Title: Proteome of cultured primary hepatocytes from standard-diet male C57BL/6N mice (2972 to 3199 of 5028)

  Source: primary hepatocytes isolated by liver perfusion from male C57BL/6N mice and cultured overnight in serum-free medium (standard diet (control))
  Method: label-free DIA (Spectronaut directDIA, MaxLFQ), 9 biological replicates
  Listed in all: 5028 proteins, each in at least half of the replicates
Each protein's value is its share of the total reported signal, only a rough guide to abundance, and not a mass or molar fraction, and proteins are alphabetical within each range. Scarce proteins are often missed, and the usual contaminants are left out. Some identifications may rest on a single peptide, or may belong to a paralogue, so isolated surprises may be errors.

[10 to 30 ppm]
gene name	protein name
Abhd12	Lysophosphatidylserine lipase ABHD12
Abhd3	Phospholipase ABHD3
Adck5	AarF domain containing kinase 5
Afg2a	ATPase family gene 2 protein homolog A
Agpat5	1-acyl-sn-glycerol-3-phosphate acyltransferase epsilon
Aldh18a1	Delta-1-pyrroline-5-carboxylate synthase
Alg9	Alpha-1,2-mannosyltransferase ALG9
Als2	Alsin
Alyref	THO complex subunit 4
Ampd2	AMP deaminase 2
Ankrd17	Ankyrin repeat domain-containing protein 17
Atg5	Autophagy protein 5
B4galt1	Beta-1,4-galactosyltransferase 1
Babam1	BRISC and BRCA1-A complex member 1
Bet1	BET1 homolog
Birc6	Dual E2 ubiquitin-conjugating enzyme/E3 ubiquitin-protein ligase BIRC6
Bpnt2	Golgi-resident adenosine 3',5'-bisphosphate 3'-phosphatase
Bud31	Protein BUD31 homolog
Camk1	Calcium/calmodulin-dependent protein kinase type 1
Cbr3	Carbonyl reductase [NADPH] 3
Cdc42ep1	Cdc42 effector protein 1
Cdc42ep4	Cdc42 effector protein 4
Cdh2	Cadherin-2
Chac2	Putative glutathione-specific gamma-glutamylcyclotransferase 2
Chmp2b	Charged multivesicular body protein 2b
Chrac1	Chromatin accessibility complex protein 1
Cideb	Lipid transferase CIDEB
Clasp1	CLIP-associating protein 1
Cldn3	Claudin-3
Cln5	Bis(monoacylglycero)phosphate synthase CLN5
Clp1	Polyribonucleotide 5'-hydroxyl-kinase Clp1
Clptm1l	Lipid scramblase CLPTM1L
Cmtm6	CKLF-like MARVEL transmembrane domain-containing protein 6
Cmtr1	Cap-specific mRNA (nucleoside-2'-O-)-methyltransferase 1
Commd9	COMM domain-containing protein 9
Cope	Coatomer subunit epsilon
Coq4	Ubiquinone biosynthesis protein COQ4 homolog, mitochondrial
Cox7a1	Cytochrome c oxidase subunit 7A1, mitochondrial
Dctn4	Dynactin subunit 4
Ddx3y	ATP-dependent RNA helicase DDX3Y
Dhx36	ATP-dependent DNA/RNA helicase DHX36
Dmac1	Distal membrane-arm assembly complex protein 1
Dph1	2-(3-amino-3-carboxypropyl)histidine synthase subunit 1
Eif1ax	Eukaryotic translation initiation factor 1A, X-chromosomal
Eif4e2	Eukaryotic translation initiation factor 4E type 2
Eipr1	EARP and GARP complex-interacting protein 1
Eloc	Elongin-C
Elovl7	Very long chain fatty acid elongase 7
Enoph1	Enolase-phosphatase E1
Exosc10	Exosome complex component 10
Exosc2	Exosome complex component RRP4
Fam114a1	Protein Noxp20
Fam234a	Protein FAM234A
Fam3c	Protein FAM3C
Fcho2	F-BAR domain only protein 2
Fdft1	Squalene synthase
Fhip2a	FHF complex subunit HOOK interacting protein 2A
Gak	Cyclin-G-associated kinase
Galnt2	Polypeptide N-acetylgalactosaminyltransferase 2
Gapdhrt2	Glyceraldehyde-3-phosphate dehydrogenase
Gbp9	Guanylate-binding protein 9
Gdap2	Ganglioside-induced differentiation-associated protein 2
Gemin5	Gem-associated protein 5
Gga1	ADP-ribosylation factor-binding protein GGA1
Golga5	Golgin subfamily A member 5
Golph3	Golgi phosphoprotein 3
Gpi1	Glucose-6-phosphate isomerase
Gpld1	Phosphatidylinositol-glycan-specific phospholipase D
Gripap1	GRIP1-associated protein 1
Grn	Progranulin
Gsk3b	Glycogen synthase kinase-3 beta
Gstp2	Glutathione S-transferase P 2
Gtf2f2	General transcription factor IIF subunit 2
Habp4	Intracellular hyaluronan-binding protein 4
Hbs1l	HBS1-like protein
Hdac1	Histone deacetylase 1
Heatr3	HEAT repeat-containing protein 3
Hectd1	E3 ubiquitin-protein ligase HECTD1
Hnf4a	Hepatocyte nuclear factor 4-alpha
Hnrnpr	Heterogeneous nuclear ribonucleoprotein Q
Hpgd	15-hydroxyprostaglandin dehydrogenase [NAD(+)]
Hrg	Histidine-rich glycoprotein
Hsdl1	Inactive hydroxysteroid dehydrogenase-like protein 1
Ifrd2	Interferon-related developmental regulator 2
Ikbke	Inhibitor of nuclear factor kappa-B kinase subunit epsilon
Ilf3	Interleukin enhancer-binding factor 3
Insr	Insulin receptor
Ints11	Integrator complex subunit 11
Ipo9	Importin-9
Irgq	Immunity-related GTPase family Q protein
Isyna1	Inositol-3-phosphate synthase 1
Ivl	Involucrin
Klc4	Kinesin light chain 4
Kng2	Kininogen 2
Lama4	Laminin subunit alpha-4
Lamtor1	Ragulator complex protein LAMTOR1
Lancl2	LanC-like protein 2
Lcmt1	Leucine carboxyl methyltransferase 1
Lnpep	Leucyl-cystinyl aminopeptidase
Lnpk	Endoplasmic reticulum junction formation protein lunapark
Man2c1	Alpha-mannosidase 2C1
Map2k3	Dual specificity mitogen-activated protein kinase kinase 3
Map7	Microtubule-associated protein 7
Mdp1	Magnesium-dependent phosphatase 1
Mlkl	Mixed lineage kinase domain-like protein
Mob1a	MOB kinase activator 1A
Mob2	MOB kinase activator 2
Mrpl16	Large ribosomal subunit protein uL16m
Mrpl34	Large ribosomal subunit protein bL34m
Mrps6	Small ribosomal subunit protein bS6m
mt-Nd2	NADH-ubiquinone oxidoreductase chain 2
mt-Nd3	NADH-ubiquinone oxidoreductase chain 3
Mtpap	Poly(A) RNA polymerase, mitochondrial
Mtrex	Exosome RNA helicase MTR4
Mtus1	Microtubule-associated tumor suppressor 1 homolog
Mug2	Murinoglobulin-2
Mup3	Major urinary protein 3
Nckap1	Nck-associated protein 1
Nectin2	Nectin-2
Nop56	Nucleolar protein 56
Nudt9	ADP-ribose pyrophosphatase, mitochondrial
Nup155	Nuclear pore complex protein Nup155
Nup93	Nuclear pore complex protein Nup93
Ogfr	Opioid growth factor receptor
Orm2	Alpha-1-acid glycoprotein 2
Osbpl11	Oxysterol-binding protein-related protein 11
Pafah1b3	Platelet-activating factor acetylhydrolase IB subunit alpha1
Pepd	Xaa-Pro dipeptidase
Pgam5	Serine/threonine-protein phosphatase PGAM5, mitochondrial
Pgghg	Protein-glucosylgalactosylhydroxylysine glucosidase
Phax	Phosphorylated adapter RNA export protein
Phka2	Phosphorylase b kinase regulatory subunit alpha, liver isoform
Phkb	Phosphorylase b kinase regulatory subunit beta
Phkg2	Phosphorylase b kinase gamma catalytic chain, liver/testis isoform
Phpt1	14 kDa phosphohistidine phosphatase
Pi4k2a	Phosphatidylinositol 4-kinase type 2-alpha
Pigt	GPI-anchor transamidase component PIGT
Plpp3	Phospholipid phosphatase 3
Polr1c	DNA-directed RNA polymerases I and III subunit RPAC1
Ppfibp1	Liprin-beta-1
Ppig	Peptidyl-prolyl cis-trans isomerase G
Ppp2r5c	Serine/threonine-protein phosphatase 2A 56 kDa regulatory subunit gamma isoform
Prpf8	Pre-mRNA-processing-splicing factor 8
Prpsap2	Phosphoribosyl pyrophosphate synthase-associated protein 2
Psmg3	Proteasome assembly chaperone 3
Pspc1	Paraspeckle component 1
Ptp4a1	Protein tyrosine phosphatase type IVA 1
Pus7	Pseudouridylate synthase 7 homolog
Pwp1	Periodic tryptophan protein 1 homolog
Qki	KH domain-containing RNA-binding protein QKI
Rab22a	Ras-related protein Rab-22A
Rabggtb	Geranylgeranyl transferase type-2 subunit beta
Ranbp2	E3 SUMO-protein ligase RanBP2
Ranbp3	Ran-binding protein 3
Rbm12	RNA-binding protein 12
Rbm8a	RNA-binding protein 8A
Rdh14	Retinol dehydrogenase 14
Rnf14	E3 ubiquitin-protein ligase RNF14
Rprd1b	Regulation of nuclear pre-mRNA domain-containing protein 1B
Sars2	Serine--tRNA ligase, mitochondrial
Sat2	Thialysine N-epsilon-acetyltransferase
Scamp1	Secretory carrier-associated membrane protein 1
Scn11a	Sodium channel protein type 11 subunit alpha
Sco2	Protein SCO2 homolog, mitochondrial
Scrib	Protein scribble homolog
Sdc4	Syndecan-4
Sdcbp	Syntenin-1
Sdf2	Stromal cell-derived factor 2
Sec16b	Protein transport protein Sec16B
Serpina7	Thyroxine-binding globulin
Setd6	N-lysine methyltransferase SETD6
Sf3a2	Splicing factor 3A subunit 2
Sf3b4	Splicing factor 3B subunit 4
Sf3b6	Splicing factor 3B subunit 6
Shc1	SHC-transforming protein 1
Shroom2	Protein Shroom2
Sidt2	SID1 transmembrane family member 2
Slc25a32	Solute carrier family 25 member 32
Slc2a9	Solute carrier family 2, facilitated glucose transporter member 9
Slc35a4	
Slc35f6	Solute carrier family 35 member F6
Slc39a7	Zinc transporter SLC39A7
Slco2a1	Solute carrier organic anion transporter family member 2A1
Smap2	Stromal membrane-associated protein 2
Smpd1	Sphingomyelin phosphodiesterase
Sptlc1	Serine palmitoyltransferase 1
Sptlc2	Serine palmitoyltransferase 2
Steap3	Metalloreductase STEAP3
Stk3	Serine/threonine-protein kinase 3
Stub1	E3 ubiquitin-protein ligase CHIP
Stx17	Syntaxin-17
Sult1b1	Sulfotransferase 1B1
Sult5a1	Sulfotransferase
Tango2	Transport and Golgi organization 2 homolog
Tap2	Antigen peptide transporter 2
Tapt1	Transmembrane anterior posterior transformation protein 1
Tcf25	Ribosome quality control complex subunit TCF25
Tdrd7	Tudor domain-containing protein 7
Tep1	Telomerase protein component 1
Tfrc	Transferrin receptor protein 1
Tk2	Thymidine kinase 2, mitochondrial
Tmem165	Putative divalent cation/proton antiporter TMEM165
Tmem176b	Transmembrane protein 176B
Tnni1	Troponin I, slow skeletal muscle
Tpm3	Tropomyosin 3, gamma
Tprg1l	Tumor protein p63-regulated gene 1-like protein
Trappc2l	Trafficking protein particle complex subunit 2-like protein
Trex1	Three-prime repair exonuclease 1
Trmt5	tRNA (guanine(37)-N(1))-methyltransferase
Txlna	Alpha-taxilin
Ube2r2	Ubiquitin-conjugating enzyme E2 R2
Ublcp1	Ubiquitin-like domain-containing CTD phosphatase 1
Unc119b	Protein unc-119 homolog B
Unc45a	Protein unc-45 homolog A
Upp1	Uridine phosphorylase 1
Uqcc1	Ubiquinol-cytochrome c reductase complex assembly factor 1
Vac14	Protein VAC14 homolog
Vbp1	Prefoldin subunit 3
Vcpip1	Deubiquitinating protein VCPIP1
Vmn2r45	Vomeronasal 2, receptor 45
Vps16	Vacuolar protein sorting-associated protein 16 homolog
Vps4a	Vacuolar protein sorting-associated protein 4A
Washc4	WASH complex subunit 4
Wdr26	WD repeat-containing protein 26
Wipi2	WD repeat domain phosphoinositide-interacting protein 2
Xpo5	Exportin-5
Yrdc	Threonylcarbamoyl-AMP synthase
Zpr1	Zinc finger protein ZPR1